## Oryza sativa Os09g0411650 protein (Os09g0411650)

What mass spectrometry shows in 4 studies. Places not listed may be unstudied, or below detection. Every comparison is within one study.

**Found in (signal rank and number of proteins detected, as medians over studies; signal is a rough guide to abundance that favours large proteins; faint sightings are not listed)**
seedling	rank 1800 of 4200 (1 study)
leaf	rank 2900 of 8200 (2 studies, 1900 to 4000)
shoot	rank 2600 of 4300 (1 study)
shoot (Oryza sativa with Rhizoctonia solani)	rank 2700 of 4300 (1 study)